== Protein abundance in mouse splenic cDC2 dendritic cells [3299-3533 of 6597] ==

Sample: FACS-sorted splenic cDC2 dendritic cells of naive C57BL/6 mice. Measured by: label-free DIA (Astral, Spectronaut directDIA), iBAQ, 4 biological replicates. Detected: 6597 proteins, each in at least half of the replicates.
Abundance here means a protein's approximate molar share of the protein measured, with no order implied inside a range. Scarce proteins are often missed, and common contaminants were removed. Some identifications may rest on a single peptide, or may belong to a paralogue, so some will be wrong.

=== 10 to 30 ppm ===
• Acsf3 – Malonate--CoA ligase ACSF3, mitochondrial [Q3URE1]
• Adam10 – Disintegrin and metalloproteinase domain-containing protein 10 [O35598]
• Adi1 – Acireductone dioxygenase [Q99JT9]
• Aldh1l2 – Mitochondrial 10-formyltetrahydrofolate dehydrogenase [Q8K009]
• Anapc2 – Anaphase-promoting complex subunit 2 [Q8BZQ7]
• Ap3s2 – AP-3 complex subunit sigma-2 [Q8BSZ2]
• Aqp1 – Aquaporin-1 [Q02013]
• Araf – Serine/threonine-protein kinase A-Raf [P04627]
• Arfrp1 – ADP-ribosylation factor-related protein 1 [Q8BXL7]
• Atg4b – Cysteine protease ATG4B [Q8BGE6]
• Atox1 – Copper transport protein ATOX1 [O08997]
• Aup1 – Lipid droplet-regulating VLDL assembly factor AUP1 [P70295]
• Batf3 – Basic leucine zipper transcriptional factor ATF-like 3 [Q9D275]
• Bcl11a – BCL11 transcription factor A [Q9QYE3]
• Bcs1l – Mitochondrial chaperone BCS1 [Q9CZP5]
• Bloc1s5 – Biogenesis of lysosome-related organelles complex 1 subunit 5 [Q8R015]
• Bst2 – Bone marrow stromal antigen 2 [Q8R2Q8]
• Card9 – Caspase recruitment domain-containing protein 9 [A2AIV8]
• Cc2d1a – Coiled-coil and C2 domain-containing protein 1A [Q8K1A6]
• Ccnk – Cyclin-K [O88874]
• Cd40 – Tumor necrosis factor receptor superfamily member 5 [P27512]
• Cdk13 – Cyclin-dependent kinase 13 [Q69ZA1]
• Cebpz – CCAAT/enhancer-binding protein zeta [P53569]
• Cenpc – Centromere protein C [P49452]
• Cers6 – Ceramide synthase 6 [Q8C172]
• Cfl2 – Cofilin-2 [P45591]
• Cfp – Properdin [P11680]
• Chkb – Choline/ethanolamine kinase [O55229]
• Clec4a – C-type lectin domain family 4 member A [Q9QZ15]
• Clpp – ATP-dependent Clp protease proteolytic subunit, mitochondrial [O88696]
• Cmah – Cytidine monophosphate-N-acetylneuraminic acid hydroxylase [Q61419]
• Cmc1 – COX assembly mitochondrial protein homolog [Q9CPZ8]
• Cog4 – Conserved oligomeric Golgi complex subunit 4 [Q8R1U1]
• Cox5b – Cytochrome c oxidase subunit 5B, mitochondrial [P19536]
• Cpa4 – Carboxypeptidase A4 [Q6P8K8]
• Crtc2 – CREB-regulated transcription coactivator 2 [Q3U182]
• Cstf2t – Cleavage stimulation factor subunit 2 tau variant [Q8C7E9]
• Ctbs – Di-N-acetylchitobiase [Q8R242]
• Ctse – Cathepsin E [P70269]
• Cyp4f14 – Leukotriene-B4 omega-hydroxylase 3 [Q9EP75]
• Ddx24 – ATP-dependent RNA helicase DDX24 [Q9ESV0]
• Ddx52 – Probable ATP-dependent RNA helicase DDX52 [Q8K301]
• Ddx55 – ATP-dependent RNA helicase DDX55 [Q6ZPL9]
• Degs1 – Sphingolipid delta(4)-desaturase DES1 [O09005]
• Dhrs11 – Dehydrogenase/reductase SDR family member 11 [Q3U0B3]
• Dhx37 – Q6DEAH (Asp-Glu-Ala-His) box polypeptide 37 [Q6NZL1]
• Dhx8 – ATP-dependent RNA helicase DHX8 [A2A4P0]
• Dido1 – Death-inducer obliterator 1 [Q8C9B9]
• Dnaaf10 – Dynein axonemal assembly factor 10 [Q8BGF3]
• Dnajc10 – DnaJ homolog subfamily C member 10 [Q9DC23]
• Dnase2 – Deoxyribonuclease-2-alpha [P56542]
• Dph5 – Diphthine methyl ester synthase [Q9CWQ0]
• Dtd2 – D-aminoacyl-tRNA deacylase 2 [Q8BHA3]
• Dynlt1 – Dynein light chain Tctex-type 1 [P51807]
• E2f4 – Transcription factor E2F4 [Q8R0K9]
• Eef2k – Eukaryotic elongation factor 2 kinase [O08796]
• Elovl5 – Very long chain fatty acid elongase 5 [Q8BHI7]
• Elp2 – Elongator complex protein 2 [Q91WG4]
• Emc3 – ER membrane protein complex subunit 3 [Q99KI3]
• Endod1 – Endonuclease domain-containing 1 protein [Q8C522]
• Engase – Cytosolic endo-beta-N-acetylglucosaminidase [Q8BX80]
• Eps8 – Epidermal growth factor receptor kinase substrate 8 [Q08509]
• Etnk1 – Ethanolamine kinase 1 [Q9D4V0]
• Exoc6 – Exocyst complex component 6 [Q8R313]
• Fhl2 – Four and a half LIM domains protein 2 [O70433]
• Fkbp1a – Peptidyl-prolyl cis-trans isomerase FKBP1A [P26883]
• Fryl – F8FRY like transcription coactivator [F8VQ05]
• Fto – Alpha-ketoglutarate-dependent dioxygenase FTO [Q8BGW1]
• Galm – Galactose mutarotase [Q8K157]
• Galnt2 – Polypeptide N-acetylgalactosaminyltransferase 2 [Q6PB93]
• Gimap5 – GTPase IMAP family member 5 [Q8BWF2]
• Gimap8 – GTPase IMAP family member 8 [Q75N62]
• Gipc1 – PDZ domain-containing protein GIPC1 [Q9Z0G0]
• Gnl3l – Guanine nucleotide-binding protein-like 3-like protein [Q6PGG6]
• Gpaa1 – GPI-anchor transamidase component GPAA1 [Q9WTK3]
• Gstk1 – Glutathione S-transferase kappa 1 [Q9DCM2]
• Gtf3c2 – General transcription factor 3C polypeptide 2 [Q8BL74]
• Gtpbp8 – GTP-binding protein 8 [Q9CY28]
• Gys1 – Glycogen [starch] synthase, muscle [Q9Z1E4]
• H1-6 – Histone H1t [Q07133]
• Hcfc2 – Host cell factor 2 [Q9D968]
• Heatr3 – HEAT repeat-containing protein 3 [Q8BQM4]
• Helb – DNA helicase B [Q6NVF4]
• Hltf – Helicase-like transcription factor [Q6PCN7]
• Hps6 – BLOC-2 complex member HPS6 [Q8BLY7]
• Ier3ip1 – Immediate early response 3-interacting protein 1 [Q9CR20]
• Ifit3 – Interferon-induced protein with tetratricopeptide repeats 3 [Q64345]
• Ilvbl – 2-hydroxyacyl-CoA lyase 2 [Q8BU33]
• Ints7 – Integrator complex subunit 7 [Q7TQK1]
• Itgb1bp1 – Integrin beta-1-binding protein 1 [O35671]
• Itgb7 – Integrin beta-7 [P26011]
• Itpr2 – Inositol 1,4,5-trisphosphate-gated calcium channel ITPR2 [Q9Z329]
• Jchain – Immunoglobulin J chain [P01592]
• Kin – DNA/RNA-binding protein KIN17 [Q8K339]
• Klc2 – Kinesin light chain 2 [O88448]
• Larp4 – La-related protein 4 [Q8BWW4]
• Lck – Proto-oncogene tyrosine-protein kinase LCK [P06240]
• Lman2l – VIP36-like protein [P59481]
• Lmf2 – Lipase maturation factor 2 [Q8C3X8]
• Lrrc57 – Leucine-rich repeat-containing protein 57 [Q9D1G5]
• Lrrk2 – Leucine-rich repeat serine/threonine-protein kinase 2 [Q5S006]
• Mcl1 – Induced myeloid leukemia cell differentiation protein Mcl-1 homolog [P97287]
• Mcur1 – Mitochondrial calcium uniporter regulator 1 [Q9CXD6]
• Med22 – Mediator of RNA polymerase II transcription subunit 22 [Q62276]
• Med27 – Mediator of RNA polymerase II transcription subunit 27 [Q9DB40]
• Men1 – Menin [O88559]
• Mis12 – Protein MIS12 homolog [Q9CY25]
• Mknk1 – MAP kinase-interacting serine/threonine-protein kinase 1 [O08605]
• Mmtag2 – Multiple myeloma tumor-associated protein 2 homolog [Q99LX5]
• Mob1a – MOB kinase activator 1A [Q921Y0]
• Mphosph10 – U3 small nucleolar ribonucleoprotein protein MPP10 [Q810V0]
• Mrpl1 – Large ribosomal subunit protein uL1m [Q99N96]
• Mrpl38 – Large ribosomal subunit protein mL38 [Q8K2M0]
• Mrpl42 – Large ribosomal subunit protein mL42 [Q9CPV3]
• Mrps12 – Small ribosomal subunit protein uS12m [O35680]
• Mrps14 – Small ribosomal subunit protein uS14m [Q9CR88]
• Mrps18a – Large ribosomal subunit protein mL66 [Q99N85]
• Mrps2 – Small ribosomal subunit protein uS2m [Q924T2]
• Mrps26 – Small ribosomal subunit protein mS26 [Q80ZS3]
• Mrps6 – Small ribosomal subunit protein bS6m [P58064]
• Mrps9 – Small ribosomal subunit protein uS9m [Q9D7N3]
• Mtfr1l – Mitochondrial fission regulator 1-like [Q9CWE0]
• Mtm1 – Myotubularin [Q9Z2C5]
• Mtmr1 – Phosphatidylinositol-3-phosphate phosphatase MTMR1 [Q9Z2C4]
• Mtmr12 – Myotubularin-related protein 12 [Q80TA6]
• Mtmr9 – Myotubularin-related protein 9 [Q9Z2D0]
• Mtpap – Poly(A) RNA polymerase, mitochondrial [Q9D0D3]
• Mycbp2 – E3 ubiquitin-protein ligase MYCBP2 [Q7TPH6]
• Naxe – NAD(P)H-hydrate epimerase [Q8K4Z3]
• Ncaph – Condensin complex subunit 2 [Q8C156]
• Ndrg3 – Protein NDRG3 [Q9QYF9]
• Ndufaf7 – Protein arginine methyltransferase NDUFAF7, mitochondrial [Q9CWG8]
• Ndufb6 – NADH dehydrogenase [ubiquinone] 1 beta subcomplex subunit 6 [Q3UIU2]
• Niban2 – Protein Niban 2 [Q8R1F1]
• Nob1 – RNA-binding protein NOB1 [Q8BW10]
• Noc2l – Nucleolar complex protein 2 homolog [Q9WV70]
• Noc4l – Nucleolar complex protein 4 homolog [Q8BHY2]
• Npc1 – NPC intracellular cholesterol transporter 1 [O35604]
• Nsmce1 – Non-structural maintenance of chromosomes element 1 homolog [Q9D720]
• Nsmce2 – E3 SUMO-protein ligase NSE2 [Q91VT1]
• Nsmce4a – G3Non-structural maintenance of chromosomes element 4 [G3XA30]
• Osbpl11 – Oxysterol-binding protein-related protein 11 [Q8CI95]
• Ovca2 – Esterase OVCA2 [Q9D7E3]
• Pam16 – Mitochondrial import inner membrane translocase subunit TIM16 [Q9CQV1]
• Pank2 – Pantothenate kinase 2, mitochondrial [Q7M753]
• Papss2 – Bifunctional 3'-phosphoadenosine 5'-phosphosulfate synthase 2 [O88428]
• Parp2 – Poly [ADP-ribose] polymerase 2 [O88554]
• Pdpr – Pyruvate dehydrogenase phosphatase regulatory subunit, mitochondrial [Q7TSQ8]
• Pef1 – Peflin [Q8BFY6]
• Pex14 – Peroxisomal membrane protein PEX14 [Q9R0A0]
• Pex16 – Peroxisomal membrane protein PEX16 [Q91XC9]
• Pex19 – Peroxisomal biogenesis factor 19 [Q8VCI5]
• Pgls – 6-phosphogluconolactonase [Q9CQ60]
• Phf8 – Histone lysine demethylase PHF8 [Q80TJ7]
• Pigk – GPI-anchor transamidase [Q9CXY9]
• Pigt – GPI-anchor transamidase component PIGT [Q8BXQ2]
• Pigu – GPI-anchor transamidase component PIGU [Q8K358]
• Poglut1 – Protein O-glucosyltransferase 1 [Q8BYB9]
• Ppih – Peptidyl-prolyl cis-trans isomerase H [Q9D868]
• Ppil1 – Peptidyl-prolyl cis-trans isomerase-like 1 [Q9D0W5]
• Ppp1r14b – Protein phosphatase 1 regulatory subunit 14B [Q62084]
• Prmt3 – Protein arginine N-methyltransferase 3 [Q922H1]
• Prpf39 – Pre-mRNA-processing factor 39 [Q8K2Z2]
• Pum2 – Pumilio homolog 2 [Q80U58]
• Qtrt1 – Queuine tRNA-ribosyltransferase catalytic subunit 1 [Q9JMA2]
• Rabggta – Geranylgeranyl transferase type-2 subunit alpha [Q9JHK4]
• Ralbp1 – RalA-binding protein 1 [Q62172]
• Rap1gap2 – Rap1 GTPase-activating protein 2 [Q5SVL6]
• Rbbp9 – Serine hydrolase RBBP9 [O88851]
• Reps1 – RalBP1-associated Eps domain-containing protein 1 [O54916]
• Retreg3 – Reticulophagy regulator 3 [Q9CQV4]
• Rfk – Riboflavin kinase [Q8CFV9]
• Rgs3 – Regulator of G-protein signaling 3 [Q9DC04]
• Riox1 – Ribosomal oxygenase 1 [Q9JJF3]
• Rnf2 – E3 ubiquitin-protein ligase RING2 [Q9CQJ4]
• Rnf31 – E3 ubiquitin-protein ligase RNF31 [Q924T7]
• Rpp38 – Ribonuclease P protein subunit p38 [Q80UU2]
• Rrp1b – Ribosomal RNA processing protein 1 homolog B [Q91YK2]
• Rrp36 – Ribosomal RNA processing protein 36 homolog [Q3UFY0]
• Rrp7a – Ribosomal RNA-processing protein 7 homolog A [Q9D1C9]
• Rufy3 – Protein RUFY3 [Q9D394]
• Rxrb – Retinoic acid receptor RXR-beta [P28704]
• S100a13 – Protein S100-A13 [P97352]
• S100a8 – Protein S100-A8 [P27005]
• Samd9l – Sterile alpha motif domain-containing protein 9-like [Q69Z37]
• Sap130 – Histone deacetylase complex subunit SAP130 [Q8BIH0]
• Satb1 – DNA-binding protein SATB1 [Q60611]
• Scnm1 – Sodium channel modifier 1 [Q8K136]
• Scyl1 – N-terminal kinase-like protein [Q9EQC5]
• Sec24d – Q6Sec24 related gene family, member D (S. cerevisiae) [Q6NXL1]
• Sel1l – Protein sel-1 homolog 1 [Q9Z2G6]
• Setd3 – Actin-histidine N-methyltransferase [Q91WC0]
• Setd7 – Histone-lysine N-methyltransferase SETD7 [Q8VHL1]
• Sgpp1 – Sphingosine-1-phosphate phosphatase 1 [Q9JI99]
• Sigmar1 – Sigma non-opioid intracellular receptor 1 [O55242]
• Slc30a7 – Zinc transporter 7 [Q9JKN1]
• Slc35f6 – Solute carrier family 35 member F6 [Q8VE96]
• Smad4 – Mothers against decapentaplegic homolog 4 [P97471]
• Smyd5 – Protein-lysine N-trimethyltransferase SMYD5 [Q3TYX3]
• Specc1 – Cytospin-B [Q5SXY1]
• Spn – Leukosialin [P15702]
• Stard5 – StAR-related lipid transfer protein 5 [Q9EPQ7]
• Surf2 – Surfeit locus protein 2 [P09926]
• Tceanc2 – Transcription elongation factor A N-terminal and central domain-containing protein 2 [Q8R2M0]
• Tcf7 – Transcription factor 7 [Q00417]
• Thg1l – Probable tRNA(His) guanylyltransferase [Q9CY52]
• Timm29 – Mitochondrial import inner membrane translocase subunit Tim29 [Q8BGX2]
• Tkfc – Triokinase/FMN cyclase [Q8VC30]
• Tmx4 – Thioredoxin-related transmembrane protein 4 [Q8C0L0]
• Tpk1 – Thiamine pyrophosphokinase 1 [Q9R0M5]
• Trabd – TraB domain-containing protein [Q99JY4]
• Trim5 – E9Tripartite motif-containing 5 [E9PV98]
• Trim65 – E3 ubiquitin-protein ligase TRIM65 [Q8BFW4]
• Tsc22d4 – TSC22 domain family protein 4 [Q9EQN3]
• Tssc4 – U5 small nuclear ribonucleoprotein TSSC4 [Q9JHE7]
• Ttc9c – Tetratricopeptide repeat protein 9C [Q810A3]
• Ttpal – Alpha-tocopherol transfer protein-like [Q9D3D0]
• Tusc1 – Tumor suppressor candidate gene 1 protein homolog [Q673H1]
• Tut1 – Speckle targeted PIP5K1A-regulated poly(A) polymerase [Q8R3F9]
• Ubac2 – Ubiquitin-associated domain-containing protein 2 [Q8R1K1]
• Ube2o – (E3-independent) E2 ubiquitin-conjugating enzyme UBE2O [Q6ZPJ3]
• Ube4b – Ubiquitin conjugation factor E4 B [Q9ES00]
• Usp19 – Ubiquitin carboxyl-terminal hydrolase 19 [Q3UJD6]
• Usp8 – Ubiquitin carboxyl-terminal hydrolase 8 [Q80U87]
• Vamp4 – Vesicle-associated membrane protein 4 [O70480]
• Vav3 – Guanine nucleotide exchange factor VAV3 [Q9R0C8]
• Vps53 – Vacuolar protein sorting-associated protein 53 homolog [Q8CCB4]
• Wdr11 – WD repeat-containing protein 11 [Q8K1X1]
• Wdr74 – WD repeat-containing protein 74 [Q8VCG3]
• Xrcc1 – DNA repair protein XRCC1 [Q60596]
• Zc3h13 – Zinc finger CCCH domain-containing protein 13 [E9Q784]
• Zmynd8 – Q3U1Zinc finger, MYND-type containing 8 [Q3U1M7]
• Znf326 – DBIRD complex subunit ZNF326 [O88291]
• Znf830 – Zinc finger protein 830 [Q8R1N0]
• Zwint – Outer kinetochore KNL1 complex subunit ZWINT [Q9CQU5]